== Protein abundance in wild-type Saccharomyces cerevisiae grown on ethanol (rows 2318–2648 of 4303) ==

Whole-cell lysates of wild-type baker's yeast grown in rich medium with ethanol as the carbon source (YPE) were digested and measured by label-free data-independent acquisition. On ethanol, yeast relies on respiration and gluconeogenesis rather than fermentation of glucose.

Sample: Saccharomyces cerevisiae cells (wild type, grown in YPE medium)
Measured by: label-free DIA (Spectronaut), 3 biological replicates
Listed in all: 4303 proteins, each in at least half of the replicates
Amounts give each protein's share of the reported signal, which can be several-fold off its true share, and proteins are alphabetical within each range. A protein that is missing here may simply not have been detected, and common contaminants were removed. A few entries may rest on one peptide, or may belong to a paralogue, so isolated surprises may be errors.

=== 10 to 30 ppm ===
Symbol	Protein name
ACF2	Glucan endo-1,3-beta-D-glucosidase 2
ADD66	Proteasome assembly chaperone 2
ADI1	Acireductone dioxygenase
AIM3	Altered inheritance of mitochondria protein 3
AIM34	Altered inheritance of mitochondria protein 34, mitochondrial
AIM6	Altered inheritance of mitochondria protein 6
ALY2	Arrestin-related trafficking adapter 3
AOS1	DNA damage tolerance protein RHC31
APL1	AP-2 complex subunit beta
APS1	AP-1 complex subunit sigma-1
APS2	AP-2 complex subunit sigma
APT2	Adenine phosphoribosyltransferase 2
ARF3	ADP-ribosylation factor 3
ARN1	Siderophore iron transporter ARN1
ARN2	Siderophore iron transporter ARN2
ARP8	Actin-like protein ARP8
ASM4	Nucleoporin ASM4
ATG18	Autophagy-related protein 18
ATG21	Autophagy-related protein 21
ATG22	Autophagy-related protein 22
ATM1	Iron-sulfur clusters transporter ATM1, mitochondrial
ATO3	Ammonia transport outward protein 3
ATP10	Mitochondrial ATPase complex subunit ATP10
ATP12	Protein ATP12, mitochondrial
AVT1	Vacuolar amino acid transporter 1
BI3	Cytochrome b mRNA maturase bI3
BMT6	25S rRNA (uridine(2843)-N(3))-methyltransferase
BNA7	Kynurenine formamidase
BOI2	BEM1-interacting protein 2
BRE1	E3 ubiquitin-protein ligase BRE1
BTT1	Nascent polypeptide-associated complex subunit beta-2
BUD4	Bud site selection protein 4
CAF40	Protein CAF40
CBK1	Serine/threonine-protein kinase CBK1
CDC123	Translation initiation factor eIF2 assembly protein
CDC14	Tyrosine-protein phosphatase CDC14
CDC42	Cell division control protein 42
CEM1	3-oxoacyl-[acyl-carrier-protein] synthase homolog
CHS1	Chitin synthase 1
CKS1	Cyclin-dependent kinases regulatory subunit
CLP1	mRNA cleavage and polyadenylation factor CLP1
CMC1	COX assembly mitochondrial protein
COG4	Conserved oligomeric Golgi complex subunit 4
COG8	Conserved oligomeric Golgi complex subunit 8
COQ3	Ubiquinone biosynthesis O-methyltransferase, mitochondrial
COQ8	Atypical kinase COQ8, mitochondrial
COX18	Cytochrome c oxidase assembly protein COX18, mitochondrial
CPD1	2',3'-cyclic-nucleotide 3'-phosphodiesterase
CPP1	Lipid-anchored plasma membrane protein CPP1
CPR7	Peptidyl-prolyl cis-trans isomerase CYP7
CSC1	Calcium permeable stress-gated cation channel 1
CTI6	Histone deacetylase complex subunit CTI6
CTO1	Cold tolerance protein 1
CWC25	Pre-mRNA-splicing factor CWC25
CYT2	Holocytochrome-c1 synthase
DAD2	DASH complex subunit DAD2
DEG1	tRNA pseudouridine(38/39) synthase
DFG5	Mannan endo-1,6-alpha-mannosidase DFG5
DIC1	Mitochondrial dicarboxylate transporter
DIG1	Down-regulator of invasive growth 1
DIP5	Dicarboxylic amino acid permease
DOM34	Protein DOM34
DUF1	DUB-associated factor 1
DUG2	Probable di- and tripeptidase DUG2
DXO1	Decapping and exoribonuclease protein 1
EAF3	Chromatin modification-related protein EAF3
ECM1	Shuttling pre-60S factor ECM1
ECT1	Ethanolamine-phosphate cytidylyltransferase
EFG1	rRNA-processing protein EFG1
EFM1	Protein-lysine N-methyltransferase EFM1
EMP70	Transmembrane 9 superfamily member 1
ENB1	Siderophore iron transporter ENB1
ENP2	Ribosome biogenesis protein ENP2
ERJ5	ER-localized J domain-containing protein 5
ERO1	Endoplasmic oxidoreductin-1
ERP2	Protein ERP2
ERV2	FAD-linked sulfhydryl oxidase ERV2
ESC1	Silent chromatin protein ESC1
ESF2	Pre-rRNA-processing protein ESF2
FAA2	Long-chain-fatty-acid--CoA ligase 2
FIP1	Pre-mRNA polyadenylation factor FIP1
FMC1	ATP synthase assembly factor FMC1, mitochondrial
FMP33	Mitochondrial membrane protein FMP33
FPK1	Flippase kinase 1
FUN30	ATP-dependent helicase FUN30
FZO1	Mitofusin FZO1
GAL11	Mediator of RNA polymerase II transcription subunit 15
GCD14	tRNA (adenine(58)-N(1))-methyltransferase catalytic subunit TRM61
GDE1	Glycerophosphocholine phosphodiesterase GDE1
GEP7	Genetic interactor of prohibitin 7, mitochondrial
GNP1	High-affinity glutamine permease
GPB2	Guanine nucleotide-binding protein subunit beta 2
GPC1	Glycerophosphocholine acyltransferase 1
GPI13	GPI ethanolamine phosphate transferase 3
GPI17	GPI transamidase component GPI17
GPN2	GPN-loop GTPase 2
GPN3	GPN-loop GTPase 3
GRE1	Protein GRE1
GRH1	GRASP65 homolog protein 1
GTF1	Glutamyl-tRNA(Gln) amidotransferase subunit F, mitochondrial
GYL1	Probable GTPase-activating protein GYL1
GYP7	GTPase-activating protein GYP7
HAL5	Serine/threonine-protein kinase HAL5
HAT2	Histone acetyltransferase type B subunit 2
HDA1	Histone deacetylase HDA1
HIF1	HAT1-interacting factor 1
HLJ1	Protein HLJ1
HNT2	Bis(5'-adenosyl)-triphosphatase
HPR1	THO complex subunit HPR1
HXT3	Low-affinity glucose transporter HXT3
HXT6	High-affinity hexose transporter HXT6
ICS2	Increased copper sensitivity protein 2
IES1	Ino eighty subunit 1
IMD2	Inosine-5'-monophosphate dehydrogenase 2
IMG2	Large ribosomal subunit protein mL49
IRA1	Inhibitory regulator protein IRA1
JIP5	WD repeat-containing protein JIP5
KAP114	Importin subunit beta-5
KOG1	Target of rapamycin complex 1 subunit KOG1
LCB3	Dihydrosphingosine 1-phosphate phosphatase LCB3
LDB19	Protein LDB19
LNP1	Endoplasmic reticulum junction formation protein lunapark
LSB6	Phosphatidylinositol 4-kinase LSB6
MAD1	Spindle assembly checkpoint component MAD1
MAF1	Repressor of RNA polymerase III transcription MAF1
MAK11	Protein MAK11
MAK16	Protein MAK16
MAM3	Protein MAM3
MBR1	Mitochondrial biogenesis regulation protein 1
MCP2	ABC1 family protein MCP2
MCT1	Malonyl CoA-acyl carrier protein transacylase, mitochondrial
MDV1	Mitochondrial division protein 1
MET13	Methylenetetrahydrofolate reductase 2
MGR3	Mitochondrial inner membrane i-AAA protease supercomplex subunit MGR3
MIL1	Probable lipase MIL1
MKS1	Negative regulator of RAS-cAMP pathway
MLC2	Myosin light chain 2
MLP2	Protein MLP2
MOB2	CBK1 kinase activator protein MOB2
MOG1	Nuclear import protein MOG1
MPD1	Protein disulfide-isomerase MPD1
MRD1	Multiple RNA-binding domain-containing protein 1
MRP17	Small ribosomal subunit protein bS6m
MRPL23	Large ribosomal subunit protein uL13m
MRPL38	Large ribosomal subunit protein uL14m
MRPL7	Large ribosomal subunit protein uL5m
MRX3	MIOREX complex component 3
MSH6	DNA mismatch repair protein MSH6
MSW1	Tryptophan--tRNA ligase, mitochondrial
MTF1	Mitochondrial transcription factor 1
MUK1	Protein MUK1
MYO4	Myosin-4
NAB2	Nuclear polyadenylated RNA-binding protein NAB2
NAB6	RNA-binding protein NAB6
NAM7	ATP-dependent helicase NAM7
NBA1	Protein NBA1
NBP2	NAP1-binding protein 2
NCE101	Non-classical export protein 1
NEO1	Phospholipid-transporting ATPase NEO1
NGK1	N-acetylglucosamine kinase
NHX1	Endosomal/prevacuolar sodium/hydrogen exchanger
NMA2	Nicotinamide/nicotinic acid mononucleotide adenylyltransferase 2
NMD5	Nonsense-mediated mRNA decay protein 5
NNR1	NAD(P)H-hydrate epimerase
NOC3	Nucleolar complex-associated protein 3
NPR2	Nitrogen permease regulator 2
NSG2	Protein NSG2
NTE1	Lysophospholipase NTE1
NUT2	Mediator of RNA polymerase II transcription subunit 10
ODC2	Mitochondrial 2-oxodicarboxylate carrier 2
OMS1	Methyltransferase OMS1, mitochondrial
OTU2	OTU domain-containing protein 2
PET100	Protein PET100, mitochondrial
PEX25	Peroxisomal membrane protein PEX25
PGA1	GPI mannosyltransferase 2 subunit PGA1
PGC1	Phosphatidylglycerol phospholipase C
PGD1	Mediator of RNA polymerase II transcription subunit 3
PGS1	CDP-diacylglycerol--glycerol-3-phosphate 3-phosphatidyltransferase
PIB2	Glutamine sensor PIB2
PIH1	Protein interacting with Hsp90 1
PIK1	Phosphatidylinositol 4-kinase PIK1
PIP2	Peroxisome proliferation transcriptional regulator
PMT6	Dolichyl-phosphate-mannose--protein mannosyltransferase 6
PNG1	Peptide-N(4)-(N-acetyl-beta-glucosaminyl)asparagine amidase
PNS1	Protein PNS1
POF1	Nicotinamide mononucleotide adenylyltransferase
POL1	DNA polymerase alpha catalytic subunit A
POM34	Nucleoporin POM34
POP3	Ribonucleases P/MRP protein subunit POP3
POP4	RNases MRP/P 32.9 kDa subunit
PRM4	Pheromone-regulated membrane protein 4
PSK1	Serine/threonine-protein kinase PSK1
PTI1	Protein PTI1
PUF4	Pumilio homology domain family member 4
PUT4	Proline-specific permease
RAI1	Decapping nuclease RAI1
RAM2	Protein farnesyltransferase/geranylgeranyltransferase type-1 subunit alpha
RAT1	5'-3' exoribonuclease 2
RAX2	Bud site selection protein RAX2
RCO1	Transcriptional regulatory protein RCO1
RFC5	Replication factor C subunit 5
RGA2	Rho-type GTPase-activating protein 2
RGD1	RHO GTPase-activating protein RGD1
RGR1	Mediator of RNA polymerase II transcription subunit 14
RIB5	Riboflavin synthase
RIM11	Serine/threonine-protein kinase RIM11/MSD1
RKM4	Ribosomal lysine N-methyltransferase 4
RMD5	E3 ubiquitin-protein ligase RMD5
RMT2	Protein arginine N-methyltransferase 2
ROK1	ATP-dependent RNA helicase ROK1
RPB10	DNA-directed RNA polymerases I, II, and III subunit RPABC5
RPC34	DNA-directed RNA polymerase III subunit RPC6
RPF1	Ribosome production factor 1
RPL22B	Large ribosomal subunit protein eL22B
RPL39	Large ribosomal subunit protein eL39
RRI2	COP9 signalosome complex subunit 10
RRP17	Ribosomal RNA-processing protein 17
RRP6	Exosome complex exonuclease RRP6
RRT6	Regulator of rDNA transcription protein 6
RSA3	Ribosome assembly protein 3
RSC30	Chromatin structure-remodeling complex protein RSC30
RSC4	Chromatin structure-remodeling complex subunit RSC4
RSM24	Small ribosomal subunit protein mS35
RSN1	Uncharacterized protein RSN1
RTT102	Regulator of Ty1 transposition protein 102
SAF1	SCF-associated factor 1
SAM50	Sorting assembly machinery 50 kDa subunit
SAP190	SIT4-associating protein SAP190
SEC9	Protein transport protein SEC9
SET3	SET domain-containing protein 3
SFG1	Superficial pseudohyphal growth protein 1
SFT1	Protein transport protein SFT1
SGM1	Protein SGM1
SHY1	Cytochrome oxidase assembly protein SHY1
SIP2	SNF1 protein kinase subunit beta-2
SIT1	Siderophore iron transporter 1
SKN7	Transcription factor SKN7
SLH1	RQC trigger complex helicase SLH1
SLM1	Phosphatidylinositol 4,5-bisphosphate-binding protein SLM1
SLM4	Protein SLM4
SLX9	Ribosome biogenesis protein SLX9
SLY41	Uncharacterized transporter SLY41
SMC1	Structural maintenance of chromosomes protein 1
SML1	Ribonucleotide reductase inhibitor protein SML1
SMM1	tRNA-dihydrouridine(20) synthase [NAD(P)+]
SMX2	Small nuclear ribonucleoprotein G
SNA4	Protein SNA4
SNF2	Transcription regulatory protein SNF2
SNL1	HSP70 co-chaperone SNL1
SNU114	Pre-mRNA-splicing factor SNU114
SPB4	ATP-dependent rRNA helicase SPB4
SPO24	Sporulation protein 24
SRX1	Sulfiredoxin
SSM4	ERAD-associated E3 ubiquitin-protein ligase DOA10
STE11	Serine/threonine-protein kinase STE11
SUA7	Transcription initiation factor IIB
SVP26	Protein SVP26
SWD1	COMPASS component SWD1
SWI6	Regulatory protein SWI6
SYF1	Pre-mRNA-splicing factor SYF1
TAF9	SAGA complex/transcription factor TFIID complex subunit TAF9
TCD1	tRNA threonylcarbamoyladenosine dehydratase 1
TDA2	Topoisomerase I damage affected protein 2
TDA3	Putative oxidoreductase TDA3
TFB6	General transcription and DNA repair factor IIH subunit TFB6
TFG2	Transcription initiation factor IIF subunit beta
TGL1	Sterol esterase TGL1
TIM21	Mitochondrial import inner membrane translocase subunit TIM21
TIM22	Mitochondrial import inner membrane translocase subunit TIM22
TIP41	Type 2A phosphatase activator TIP41
TLG1	t-SNARE affecting a late Golgi compartment protein 1
TMA16	Translation machinery-associated protein 16
TMN2	Transmembrane 9 superfamily member 2
TPK1	cAMP-dependent protein kinase type 1
TRA1	SAGA complex/NuA4 acetyltransferase complex subunit TRA1
TRP4	Anthranilate phosphoribosyltransferase
TRS31	Trafficking protein particle complex subunit 31
TRZ1	Ribonuclease Z
TSR3	18S rRNA aminocarboxypropyltransferase
TVP18	Golgi apparatus membrane protein TVP18
TVP23	Golgi apparatus membrane protein TVP23
TVP38	Golgi apparatus membrane protein TVP38
UGO1	Mitochondrial fusion and transport protein UGO1
URB1	Nucleolar pre-ribosomal-associated protein 1
URB2	Nucleolar pre-ribosomal-associated protein 2
UTP11	U3 small nucleolar RNA-associated protein 11
UTP6	U3 small nucleolar RNA-associated protein 6
UTP9	U3 small nucleolar RNA-associated protein 9
VAM7	Vacuolar morphogenesis protein 7
VAR1	Small ribosomal subunit protein uS3m
VBA4	Vacuolar basic amino acid transporter 4
VNX1	Low affinity vacuolar monovalent cation/H(+) antiporter
VPS45	Vacuolar protein sorting-associated protein 45
WHI4	Protein WHI4
WTM2	Transcriptional modulator WTM2
YBL055C	Deoxyribonuclease Tat-D
YBR096W	Probable thioesterase YBR096W
YCL012C	UPF0357 protein YCL012C
YCR051W	Ankyrin repeat-containing protein YCR051W
YDR248C	Probable gluconokinase
YDR262W	FAS1 domain-containing protein YDR262W
YER152C	Uncharacterized protein YER152C
YFH7	ATP-dependent kinase YFH7
YGK1	5'-deoxynucleotidase YGK1
YGL041W-A	Uncharacterized protein YGL041W-A, mitochondrial
YGR111W	Uncharacterized protein YGR111W
YGR127W	Uncharacterized protein YGR127W
YHL017W	Uncharacterized membrane protein YHL071W
YHR045W	Putative uncharacterized protein YHR045W
YHR122W	MIP18 family protein YHR122W
YIL055C	Uncharacterized protein YIL055C
YIL077C	PUP1 protein homolog
YJL070C	Inactive deaminase YJL070C
YJR011C	Uncharacterized protein YJR011C
YLL032C	KH domain-containing protein YLL032C
YLR225C	Uncharacterized SVF1-like protein YLR225C
YLR287C	Uncharacterized protein YLR287C
YLR363W-A	Uncharacterized protein YLR363W-A
YMC1	Mitochondrial glycine transporter YMC1
YMR178W	Uncharacterized protein YMR178W
YMR209C	Uncharacterized protein YMR209C
YMR265C	Uncharacterized protein YMR265C
YNL035C	Uncharacterized WD repeat-containing protein YNL035C
YNL040W	Putative alanyl-tRNA editing protein alaX
YNL195C	Uncharacterized protein YNL195C
YPL247C	WD repeat-containing protein YPL247C
YPR098C	Uncharacterized mitochondrial outer membrane protein YPR098C
YRB30	Ran-specific GTPase-activating protein 30
YSP2	Membrane-anchored lipid-binding protein YSP2
YTA7	ATPase histone chaperone YTA7
ZNG1	Zinc-regulated GTPase metalloprotein activator 1